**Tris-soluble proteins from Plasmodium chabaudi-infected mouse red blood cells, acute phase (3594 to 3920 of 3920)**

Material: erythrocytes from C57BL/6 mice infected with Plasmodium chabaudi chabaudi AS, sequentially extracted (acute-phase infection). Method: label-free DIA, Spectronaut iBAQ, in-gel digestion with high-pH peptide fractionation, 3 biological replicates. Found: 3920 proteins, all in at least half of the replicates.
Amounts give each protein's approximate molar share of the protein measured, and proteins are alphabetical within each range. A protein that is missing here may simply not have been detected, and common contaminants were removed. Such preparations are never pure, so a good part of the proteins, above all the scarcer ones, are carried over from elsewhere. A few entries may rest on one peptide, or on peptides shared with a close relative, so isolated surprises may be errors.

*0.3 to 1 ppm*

| Gene | Description | Matched species |
| --- | --- | --- |
| Abhd4 | (Lyso)-N-acylphosphatidylethanolamine lipase | Mus musculus |
| Acsl6 | Long-chain-fatty-acid--CoA ligase 6 | Mus musculus |
| Actl6a | Actin-like protein 6A | Mus musculus |
| Adcy5 | Adenylate cyclase type 5 | Mus musculus |
| Amfr | E3 ubiquitin-protein ligase AMFR | Mus musculus |
| Aplp2 | Amyloid beta precursor like protein 2 | Mus musculus |
| Arhgap6 | Rho GTPase-activating protein 6 | Mus musculus |
| Arih2 | E3 ubiquitin-protein ligase ARIH2 | Mus musculus |
| Asrgl1 | Isoaspartyl peptidase/L-asparaginase | Mus musculus |
| Babam1 | BRISC and BRCA1-A complex member 1 | Mus musculus |
| Bcap29 | B-cell receptor-associated protein 29 | Mus musculus |
| Bzw2 | eIF5-mimic protein 1 | Mus musculus |
| Ccdc93 | Coiled-coil domain-containing protein 93 | Mus musculus |
| Cdr2 | Cerebellar degeneration-related protein 2 | Mus musculus |
| Ces2e | Pyrethroid hydrolase Ces2e | Mus musculus |
| Cln5 | Bis(monoacylglycero)phosphate synthase CLN5 | Mus musculus |
| Cnot1 | CCR4-NOT transcription complex subunit 1 | Mus musculus |
| Cox11 | Cytochrome c oxidase assembly protein COX11, mitochondrial | Mus musculus |
| Cyp2b10 | Cytochrome P450 2B10 | Mus musculus |
| Dag1 | Dystroglycan 1 | Mus musculus |
| Denr | Density-regulated protein | Mus musculus |
| Dhx36 | ATP-dependent DNA/RNA helicase DHX36 | Mus musculus |
| Dipk2a | Divergent protein kinase domain 2A | Mus musculus |
| Dpp7 | Dipeptidyl peptidase 2 | Mus musculus |
| Eif2b2 | Translation initiation factor eIF2B subunit beta | Mus musculus |
| Elovl1 | Very long chain fatty acid elongase 1 | Mus musculus |
| Eno3 | Beta-enolase | Mus musculus |
| Eral1 | GTPase Era, mitochondrial | Mus musculus |
| Exoc3 | Exocyst complex component 3 | Mus musculus |
| Exoc4 | Exocyst complex component 4 | Mus musculus |
| Galm | Galactose mutarotase | Mus musculus |
| Gga1 | ADP-ribosylation factor-binding protein GGA1 | Mus musculus |
| Ggh | Gamma-glutamyl hydrolase | Mus musculus |
| Gosr1 | Golgi SNAP receptor complex member 1 | Mus musculus |
| Gsk3a | Glycogen synthase kinase-3 alpha | Mus musculus |
| H2-Q7 | H-2 class I histocompatibility antigen, Q7 alpha chain | Mus musculus |
| Herc4 | Probable E3 ubiquitin-protein ligase HERC4 | Mus musculus |
| Itgav | Integrin alpha-V | Mus musculus |
| Kcnn4 | Intermediate conductance calcium-activated potassium channel protein 4 | Mus musculus |
| Ktn1 | Kinectin | Mus musculus |
| Lgals3 | Galectin-3 | Mus musculus |
| Lmtk2 | Serine/threonine-protein kinase LMTK2 | Mus musculus |
| Lrrfip1 | Leucine-rich repeat flightless-interacting protein 1 | Mus musculus |
| Ly6g6c | Lymphocyte antigen 6 complex locus protein G6c | Mus musculus |
| Man1a1 | Mannosyl-oligosaccharide 1,2-alpha-mannosidase IA | Mus musculus |
| Mapk9 | Mitogen-activated protein kinase 9 | Mus musculus |
| Mboat2 | Membrane-bound glycerophospholipid O-acyltransferase 2 | Mus musculus |
| Mettl15 | 12S rRNA N(4)-cytidine methyltransferase METTL15 | Mus musculus |
| Mtch1 | Mitochondrial carrier homolog 1 | Mus musculus |
| Naa40 | N-alpha-acetyltransferase 40 | Mus musculus |
| Ncapd2 | Condensin complex subunit 1 | Mus musculus |
| Nccrp1 | F-box only protein 50 | Mus musculus |
| Npc1 | NPC intracellular cholesterol transporter 1 | Mus musculus |
| Nup133 | Nuclear pore complex protein Nup133 | Mus musculus |
| Nup214 | Nuclear pore complex protein Nup214 | Mus musculus |
| Nup88 | Nuclear pore complex protein Nup88 | Mus musculus |
| Ocrl | Inositol polyphosphate 5-phosphatase OCRL | Mus musculus |
| Odr4 | Protein odr-4 homolog | Mus musculus |
| Ogfr | Opioid growth factor receptor | Mus musculus |
| P2ry1 | P2Y purinoceptor 1 | Mus musculus |
| Paox | Peroxisomal N(1)-acetyl-spermine/spermidine oxidase | Mus musculus |
| PCHAS_0102700 | mitochondrial chaperone BCS1, putative | Plasmodium chabaudi |
| PCHAS_0103500 | conserved Plasmodium protein, unknown function | Plasmodium chabaudi |
| PCHAS_0103800 | conserved Plasmodium protein, unknown function | Plasmodium chabaudi |
| PCHAS_0108800 | protein KIC6, putative | Plasmodium chabaudi |
| PCHAS_0112200 | rhoptry protein ROP14, putative | Plasmodium chabaudi |
| PCHAS_0113600 | fam-a protein | Plasmodium chabaudi |
| PCHAS_0210200 | conserved Plasmodium protein, unknown function | Plasmodium chabaudi |
| PCHAS_0210300 | cation transporting ATPase, putative | Plasmodium chabaudi |
| PCHAS_0308500 | exosome complex component MTR3, putative | Plasmodium chabaudi |
| PCHAS_0309300 | conserved Plasmodium protein, unknown function | Plasmodium chabaudi |
| PCHAS_0313700 | conserved Plasmodium protein, unknown function | Plasmodium chabaudi |
| PCHAS_0509100 | exported protein 3, putative | Plasmodium chabaudi |
| PCHAS_0516000 | mRNA-decapping enzyme subunit 1, putative | Plasmodium chabaudi |
| PCHAS_0601800 | fam-a protein | Plasmodium chabaudi |
| PCHAS_0605800 | conserved Plasmodium protein, unknown function | Plasmodium chabaudi |
| PCHAS_0612900 | conserved protein, unknown function | Plasmodium chabaudi |
| PCHAS_0619100 | conserved Plasmodium protein, unknown function | Plasmodium chabaudi |
| PCHAS_0703000 | conserved Plasmodium protein, unknown function | Plasmodium chabaudi |
| PCHAS_0704400 | conserved Plasmodium protein, unknown function | Plasmodium chabaudi |
| PCHAS_0707900 | conserved Plasmodium protein, unknown function | Plasmodium chabaudi |
| PCHAS_0710400 | ER membrane protein complex subunit 8, putative | Plasmodium chabaudi |
| PCHAS_0716900 | serine/threonine protein kinase VPS15, putative | Plasmodium chabaudi |
| PCHAS_0730300 | protein transport protein GOT1, putative | Plasmodium chabaudi |
| PCHAS_0800400 | erythrocyte membrane antigen 1 | Plasmodium chabaudi |
| PCHAS_0806100 | RNA-binding protein, putative | Plasmodium chabaudi |
| PCHAS_0807800 | conserved Plasmodium protein, unknown function | Plasmodium chabaudi |
| PCHAS_0822800 | tetratricopeptide repeat protein, putative | Plasmodium chabaudi |
| PCHAS_0928500 | structural maintenance of chromosomes protein 1, putative | Plasmodium chabaudi |
| PCHAS_1004200 | TMEM33 domain-containing protein, putative | Plasmodium chabaudi |
| PCHAS_1006200 | conserved Plasmodium protein, unknown function | Plasmodium chabaudi |
| PCHAS_1017200 | major facilitator superfamily domain-containing protein, putative | Plasmodium chabaudi |
| PCHAS_1028100 | Btz domain-containing protein, putative | Plasmodium chabaudi |
| PCHAS_1032000 | DnaJ protein, putative | Plasmodium chabaudi |
| PCHAS_1032400 | ribosome maturation protein SBDS, putative | Plasmodium chabaudi |
| PCHAS_1040100 | U2 snRNP-associated SURP motif-containing protein, putative | Plasmodium chabaudi |
| PCHAS_1104300 | MMS19-like protein, putative | Plasmodium chabaudi |
| PCHAS_1108900 | asparagine--tRNA ligase, putative | Plasmodium chabaudi |
| PCHAS_1109700 | PDCD2 domain-containing protein, putative | Plasmodium chabaudi |
| PCHAS_1116000 | conserved Plasmodium protein, unknown function | Plasmodium chabaudi |
| PCHAS_1120100 | conserved Plasmodium protein, unknown function | Plasmodium chabaudi |
| PCHAS_1120900 | RNA methyltransferase, putative | Plasmodium chabaudi |
| PCHAS_1134000 | conserved Plasmodium protein, unknown function | Plasmodium chabaudi |
| PCHAS_1139000 | CCR4 domain-containing protein 2, putative | Plasmodium chabaudi |
| PCHAS_1141700 | conserved Plasmodium protein, unknown function | Plasmodium chabaudi |
| PCHAS_1213400 | SPRY domain-containing protein, putative | Plasmodium chabaudi |
| PCHAS_1215600 | BSD domain-containing protein, putative | Plasmodium chabaudi |
| PCHAS_1219500 | ABC transporter I family member 1, putative | Plasmodium chabaudi |
| PCHAS_1222500 | conserved Plasmodium protein, unknown function | Plasmodium chabaudi |
| PCHAS_1227400 | DNA repair and recombination protein RAD54, putative | Plasmodium chabaudi |
| PCHAS_1234000 | WD repeat-containing protein 26, putative | Plasmodium chabaudi |
| PCHAS_1236400 | conserved protein, unknown function | Plasmodium chabaudi |
| PCHAS_1240600 | 7-helix-1 protein, putative | Plasmodium chabaudi |
| PCHAS_1244700 | RING zinc finger protein, putative | Plasmodium chabaudi |
| PCHAS_1302500 | fam-a protein | Plasmodium chabaudi |
| PCHAS_1306400 | Sad1/UNC domain-containing protein, putative | Plasmodium chabaudi |
| PCHAS_1319600 | conserved Plasmodium protein, unknown function | Plasmodium chabaudi |
| PCHAS_1330500 | fam-a protein | Plasmodium chabaudi |
| PCHAS_1334900 | conserved Plasmodium protein, unknown function | Plasmodium chabaudi |
| PCHAS_1339900 | protein transport protein YIP1, putative | Plasmodium chabaudi |
| PCHAS_1343300 | plasmepsin V, putative | Plasmodium chabaudi |
| PCHAS_1349100 | conserved protein, unknown function | Plasmodium chabaudi |
| PCHAS_1369100 | conserved Plasmodium protein, unknown function | Plasmodium chabaudi |
| PCHAS_1403100 | ATP-dependent RNA helicase DHR1, putative | Plasmodium chabaudi |
| PCHAS_1403700 | conserved Plasmodium protein, unknown function | Plasmodium chabaudi |
| PCHAS_1407500 | U3 small nucleolar RNA-associated protein 6, putative | Plasmodium chabaudi |
| PCHAS_1442900 | conserved protein, unknown function | Plasmodium chabaudi |
| PCHAS_1445300 | conserved Plasmodium protein, unknown function | Plasmodium chabaudi |
| PCHAS_1448500 | pre-mRNA-splicing factor ATP-dependent RNA helicase PRP2, putative | Plasmodium chabaudi |
| PCHAS_1455400 | sphingomyelin phosphodiesterase, putative | Plasmodium chabaudi |
| PCHAS_1465300 | osmiophilic body protein G377, putative | Plasmodium chabaudi |
| Pgs1 | CDP-diacylglycerol--glycerol-3-phosphate 3-phosphatidyltransferase, mitochondrial | Mus musculus |
| Pik3r1 | Phosphatidylinositol 3-kinase regulatory subunit alpha | Mus musculus |
| Pip4k2c | Phosphatidylinositol 5-phosphate 4-kinase type-2 gamma | Mus musculus |
| Pip4p1 | Type 1 phosphatidylinositol 4,5-bisphosphate 4-phosphatase | Mus musculus |
| Plec | Plectin | Mus musculus |
| Prorp | Mitochondrial ribonuclease P catalytic subunit | Mus musculus |
| Prrc2a | Protein PRRC2A | Mus musculus |
| Rab3a | Ras-related protein Rab-3A | Mus musculus |
| Ranbp2 | E3 SUMO-protein ligase RanBP2 | Mus musculus |
| Reep4 | Receptor expression-enhancing protein 4 | Mus musculus |
| Ric8a | Chaperone Ric-8A | Mus musculus |
| Scyl2 | SCY1-like protein 2 | Mus musculus |
| Serpinf2 | Alpha-2-antiplasmin | Mus musculus |
| Sf3b3 | Splicing factor 3B subunit 3 | Mus musculus |
| Sipa1 | Signal-induced proliferation-associated protein 1 | Mus musculus |
| Smc4 | Structural maintenance of chromosomes protein 4 | Mus musculus |
| Smyd5 | Protein-lysine N-trimethyltransferase SMYD5 | Mus musculus |
| Snrpd3 | Small nuclear ribonucleoprotein Sm D3 | Mus musculus |
| Srpk1 | SRSF protein kinase 1 | Mus musculus |
| Stat5b | Signal transducer and activator of transcription 5B | Mus musculus |
| Swap70 | Switch-associated protein 70 | Mus musculus |
| Tmc6 | Transmembrane channel-like protein 6 | Mus musculus |
| Tmem179b | Transmembrane protein 179B | Mus musculus |
| Tnpo2 | Transportin-2 | Mus musculus |
| Tom1l2 | TOM1-like protein 2 | Mus musculus |
| Trip13 | Pachytene checkpoint protein 2 homolog | Mus musculus |
| Tut7 | Terminal uridylyltransferase 7 | Mus musculus |
| Txndc17 | Thioredoxin domain-containing protein 17 | Mus musculus |
| Uap1 | UDP-N-acetylhexosamine pyrophosphorylase | Mus musculus |
| Usp18 | Ubl carboxyl-terminal hydrolase 18 | Mus musculus |
| Vps13c | Intermembrane lipid transfer protein VPS13C | Mus musculus |
| Wdr91 | WD repeat-containing protein 91 | Mus musculus |
| Xrn1 | 5'-3' exoribonuclease 1 | Mus musculus |

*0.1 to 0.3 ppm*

| Symbol | Name | Matched species |
| --- | --- | --- |
| Adar | Double-stranded RNA-specific adenosine deaminase | Mus musculus |
| Ampd3 | AMP deaminase 3 | Mus musculus |
| Ankib1 | Ankyrin repeat and IBR domain-containing protein 1 | Mus musculus |
| Ankrd27 | Ankyrin repeat domain-containing protein 27 | Mus musculus |
| Ap3d1 | AP-3 complex subunit delta-1 | Mus musculus |
| Appl2 | DCC-interacting protein 13-beta | Mus musculus |
| Arhgef1 | Rho guanine nucleotide exchange factor 1 | Mus musculus |
| Atp6v0a2 | V-type proton ATPase 116 kDa subunit a 2 | Mus musculus |
| Aven | Cell death regulator Aven | Mus musculus |
| B3galt6 | Beta-1,3-galactosyltransferase 6 | Mus musculus |
| C4b | Complement C4-B | Mus musculus |
| Calcoco1 | Calcium-binding and coiled-coil domain-containing protein 1 | Mus musculus |
| Cdc42bpb | Serine/threonine-protein kinase MRCK beta | Mus musculus |
| Cdk5rap1 | Mitochondrial tRNA methylthiotransferase CDK5RAP1 | Mus musculus |
| Cxcr4 | C-X-C chemokine receptor type 4 | Mus musculus |
| Dgkg | Diacylglycerol kinase gamma | Mus musculus |
| Dlg2 | Disks large homolog 2 | Mus musculus |
| Dohh | Deoxyhypusine hydroxylase | Mus musculus |
| Dync1h1 | Cytoplasmic dynein 1 heavy chain 1 | Mus musculus |
| Exoc5 | Exocyst complex component 5 | Mus musculus |
| Focad | Focadhesin | Mus musculus |
| Gbp3 | Guanylate-binding protein 3 | Mus musculus |
| Gemin5 | Gem-associated protein 5 | Mus musculus |
| Gga3 | ADP-ribosylation factor-binding protein GGA3 | Mus musculus |
| Golga4 | Golgin subfamily A member 4 | Mus musculus |
| Golph3 | Golgi phosphoprotein 3 | Mus musculus |
| Gphn | Gephyrin | Mus musculus |
| Gtpbp6 | Putative GTP-binding protein 6 | Mus musculus |
| Gtpbp8 | GTP-binding protein 8 | Mus musculus |
| Hacl1 | 2-hydroxyacyl-CoA lyase 1 | Mus musculus |
| Ifi30 | Gamma-interferon-inducible lysosomal thiol reductase | Mus musculus |
| Il1rap | Interleukin-1 receptor accessory protein | Mus musculus |
| Insr | Insulin receptor | Mus musculus |
| Ireb2 | Iron-responsive element-binding protein 2 | Mus musculus |
| Itfg1 | T-cell immunomodulatory protein | Mus musculus |
| Itsn1 | Intersectin-1 | Mus musculus |
| Mfsd1 | Lysosomal dipeptide transporter MFSD1 | Mus musculus |
| Mief1 | Mitochondrial dynamics protein MID51 | Mus musculus |
| Mlst8 | Target of rapamycin complex subunit LST8 | Mus musculus |
| Myo1e | Unconventional myosin-Ie | Mus musculus |
| Ngly1 | Peptide-N(4)-(N-acetyl-beta-glucosaminyl)asparagine amidase | Mus musculus |
| Nisch | Nischarin | Mus musculus |
| Nudt14 | Uridine diphosphate glucose pyrophosphatase NUDT14 | Mus musculus |
| Numa1 | Nuclear mitotic apparatus protein 1 | Mus musculus |
| Nup210 | Nuclear pore membrane glycoprotein 210 | Mus musculus |
| Otud5 | OTU domain-containing protein 5 | Mus musculus |
| Parp14 | Protein mono-ADP-ribosyltransferase PARP14 | Mus musculus |
| PCHAS_0104100 | glyoxalase I-like protein GILP, putative | Plasmodium chabaudi |
| PCHAS_0201600 | bromodomain protein 3, putative | Plasmodium chabaudi |
| PCHAS_0203700 | conserved protein, unknown function | Plasmodium chabaudi |
| PCHAS_0302400 | fam-a protein | Plasmodium chabaudi |
| PCHAS_0311500 | conserved Plasmodium protein, unknown function | Plasmodium chabaudi |
| PCHAS_0415200 | kinetochore protein NUF2, putative | Plasmodium chabaudi |
| PCHAS_0514400 | conserved Plasmodium protein, unknown function | Plasmodium chabaudi |
| PCHAS_0608400 | conserved Plasmodium protein, unknown function | Plasmodium chabaudi |
| PCHAS_0617300 | thioredoxin-like protein | Plasmodium chabaudi |
| PCHAS_0715500 | nucleoside transporter 2, putative | Plasmodium chabaudi |
| PCHAS_0806800 | triosephosphate isomerase, putative | Plasmodium chabaudi |
| PCHAS_0809300 | translation initiation factor SUI1, putative | Plasmodium chabaudi |
| PCHAS_0812800 | conserved Plasmodium protein, unknown function | Plasmodium chabaudi |
| PCHAS_0817700 | conserved Plasmodium protein, unknown function | Plasmodium chabaudi |
| PCHAS_0817800 | ubiquitin fusion degradation protein 1, putative | Plasmodium chabaudi |
| PCHAS_0904100 | DNA replication ATP-dependent helicase/nuclease DNA2, putative | Plasmodium chabaudi |
| PCHAS_0905200 | AP2 domain transcription factor, putative | Plasmodium chabaudi |
| PCHAS_0915600 | ubiquitin-protein ligase, putative | Plasmodium chabaudi |
| PCHAS_0919000 | dynein heavy chain, putative | Plasmodium chabaudi |
| PCHAS_1001600 | regulator of chromosome condensation, putative | Plasmodium chabaudi |
| PCHAS_1006300 | protein CINCH, putative | Plasmodium chabaudi |
| PCHAS_1012900 | HP12 protein homolog, putative | Plasmodium chabaudi |
| PCHAS_1036900 | tubby domain-containing protein, putative | Plasmodium chabaudi |
| PCHAS_1103300 | cation transporting P-ATPase, putative | Plasmodium chabaudi |
| PCHAS_1113600 | aspartate--tRNA ligase, putative | Plasmodium chabaudi |
| PCHAS_1129500 | Ran-binding protein, putative | Plasmodium chabaudi |
| PCHAS_1223100 | plasmepsin X, putative | Plasmodium chabaudi |
| PCHAS_1224600 | conserved Plasmodium protein, unknown function | Plasmodium chabaudi |
| PCHAS_1228800 | AP2 domain transcription factor, putative | Plasmodium chabaudi |
| PCHAS_1239000 | divalent metal transporter, putative | Plasmodium chabaudi |
| PCHAS_1306600 | oocyst rupture protein 2, putative | Plasmodium chabaudi |
| PCHAS_1323500 | STAG domain-containing protein, putative | Plasmodium chabaudi |
| PCHAS_1332500 | conserved Plasmodium protein, unknown function | Plasmodium chabaudi |
| PCHAS_1343800 | conserved Plasmodium protein, unknown function | Plasmodium chabaudi |
| PCHAS_1363900 | VPS13 domain-containing protein, putative | Plasmodium chabaudi |
| PCHAS_1367200 | GPN-loop GTPase, putative | Plasmodium chabaudi |
| PCHAS_1404100 | tetratricopeptide repeat protein, putative | Plasmodium chabaudi |
| PCHAS_1408800 | conserved Plasmodium protein, unknown function | Plasmodium chabaudi |
| PCHAS_1414100 | conserved Plasmodium protein, unknown function | Plasmodium chabaudi |
| PCHAS_1417500 | AP2 domain transcription factor AP2-FG, putative | Plasmodium chabaudi |
| PCHAS_1418700 | structural maintenance of chromosomes protein 2, putative | Plasmodium chabaudi |
| PCHAS_1419700 | conserved Plasmodium protein, unknown function | Plasmodium chabaudi |
| PCHAS_1423900 | drug/metabolite transporter DMT1, putative | Plasmodium chabaudi |
| PCHAS_1425000 | AAA family ATPase, putative | Plasmodium chabaudi |
| PCHAS_1444700 | elongator complex protein 3, putative | Plasmodium chabaudi |
| PCHAS_1445700 | WD repeat-containing protein, putative | Plasmodium chabaudi |
| PCHAS_1445800 | conserved Plasmodium protein, unknown function | Plasmodium chabaudi |
| PCHAS_1447800 | serine/threonine protein kinase RIO1, putative | Plasmodium chabaudi |
| PCHAS_1456300 | DNA gyrase subunit B, putative | Plasmodium chabaudi |
| Pkhd1l1 | Fibrocystin-L | Mus musculus |
| Pof1b | Protein POF1B | Mus musculus |
| Ppme1 | Protein phosphatase methylesterase 1 | Mus musculus |
| Qtrt2 | Queuine tRNA-ribosyltransferase accessory subunit 2 | Mus musculus |
| Reep2 | Receptor expression-enhancing protein 2 | Mus musculus |
| Rigi | Antiviral innate immune response receptor RIG-I | Mus musculus |
| Rnpep | Aminopeptidase B | Mus musculus |
| Rpa1 | Replication protein A 70 kDa DNA-binding subunit | Mus musculus |
| Rps6ka3 | Ribosomal protein S6 kinase alpha-3 | Mus musculus |
| Rrm1 | Ribonucleoside-diphosphate reductase large subunit | Mus musculus |
| Scp2 | Sterol carrier protein 2 | Mus musculus |
| Scrn2 | Secernin-2 | Mus musculus |
| Shmt1 | Serine hydroxymethyltransferase, cytosolic | Mus musculus |
| Sigirr | Single Ig IL-1-related receptor | Mus musculus |
| Slc2a1 | Solute carrier family 2, facilitated glucose transporter member 1 | Mus musculus |
| Slc33a1 | Acetyl-coenzyme A transporter 1 | Mus musculus |
| Slc35d3 | Solute carrier family 35 member D3 | Mus musculus |
| Slc38a10 | Solute carrier family 38 member 10 | Mus musculus |
| Slc39a7 | Zinc transporter SLC39A7 | Mus musculus |
| Srrt | Serrate RNA effector molecule homolog | Mus musculus |
| Stat3 | Signal transducer and activator of transcription 3 | Mus musculus |
| Syne1 | Nesprin-1 | Mus musculus |
| Tex2 | Testis-expressed protein 2 | Mus musculus |
| Timm21 | Mitochondrial import inner membrane translocase subunit Tim21 | Mus musculus |
| Tnfrsf21 | Tumor necrosis factor receptor superfamily member 21 | Mus musculus |
| Trip12 | E3 ubiquitin-protein ligase TRIP12 | Mus musculus |
| Ttc38 | Tetratricopeptide repeat protein 38 | Mus musculus |
| Tyk2 | Non-receptor tyrosine-protein kinase TYK2 | Mus musculus |
| Vcpip1 | Deubiquitinating protein VCPIP1 | Mus musculus |
| Ythdc2 | 3'-5' RNA helicase YTHDC2 | Mus musculus |
| Zdhhc17 | Palmitoyltransferase ZDHHC17 | Mus musculus |
| Zzef1 | Zinc finger ZZ-type and EF-hand domain-containing protein 1 | Mus musculus |

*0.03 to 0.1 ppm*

| Symbol | Name | Organism |
| --- | --- | --- |
| Atg4d | Cysteine protease ATG4D | Mus musculus |
| Birc6 | Dual E2 ubiquitin-conjugating enzyme/E3 ubiquitin-protein ligase BIRC6 | Mus musculus |
| Bltp2 | Bridge-like lipid transfer protein family member 2 | Mus musculus |
| Dock8 | Dedicator of cytokinesis protein 8 | Mus musculus |
| Dop1b | Protein DOP1B | Mus musculus |
| Dtna | Dystrobrevin alpha | Mus musculus |
| Fbxo9 | F-box only protein 9 | Mus musculus |
| Gdpgp1 | GDP-D-glucose phosphorylase 1 | Mus musculus |
| Hcfc1 | Host cell factor 1 | Mus musculus |
| Heatr3 | HEAT repeat-containing protein 3 | Mus musculus |
| Huwe1 | E3 ubiquitin-protein ligase HUWE1 | Mus musculus |
| Micall2 | MICAL-like protein 2 | Mus musculus |
| Mtmr3 | Phosphatidylinositol-3,5-bisphosphate 3-phosphatase MTMR3 | Mus musculus |
| Mtnd5 | NADH-ubiquinone oxidoreductase chain 5 | Mus musculus |
| Parp10 | Protein mono-ADP-ribosyltransferase PARP10 | Mus musculus |
| PCHAS_0112700 | AP2 domain transcription factor, putative | Plasmodium chabaudi |
| PCHAS_0613900 | conserved Plasmodium protein, unknown function | Plasmodium chabaudi |
| PCHAS_0724100 | vacuolar protein sorting-associated protein 9, putative | Plasmodium chabaudi |
| PCHAS_0802000 | conserved Plasmodium protein, unknown function | Plasmodium chabaudi |
| PCHAS_1014900 | endonuclease/exonuclease/phosphatase family protein, putative | Plasmodium chabaudi |
| PCHAS_1124400 | oxidoreductase, putative | Plasmodium chabaudi |
| PCHAS_1126400 | eukaryotic translation initiation factor 2-alpha kinase, putative | Plasmodium chabaudi |
| PCHAS_1144200 | DNA repair endonuclease XPF, putative | Plasmodium chabaudi |
| PCHAS_1325300 | alpha/beta hydrolase, putative | Plasmodium chabaudi |
| PCHAS_1334200 | conserved Plasmodium protein, unknown function | Plasmodium chabaudi |
| PCHAS_1354300 | conserved Plasmodium protein, unknown function | Plasmodium chabaudi |
| PCHAS_1461700 | clathrin adaptor domain-containing protein, putative | Plasmodium chabaudi |
| Pir | Pirin | Mus musculus |
| Ppp6r2 | Serine/threonine-protein phosphatase 6 regulatory subunit 2 | Mus musculus |
| Rgs12 | Regulator of G-protein signaling 12 | Mus musculus |
| Ttn | Titin | Mus musculus |

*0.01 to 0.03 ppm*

| Gene | Name | Matched species |
| --- | --- | --- |
| Htt | Huntingtin | Mus musculus |
| Mtor | Serine/threonine-protein kinase mTOR | Mus musculus |
| PCHAS_1025900 | conserved Plasmodium protein, unknown function | Plasmodium chabaudi |
| PCHAS_1128000 | SET domain protein, putative | Plasmodium chabaudi |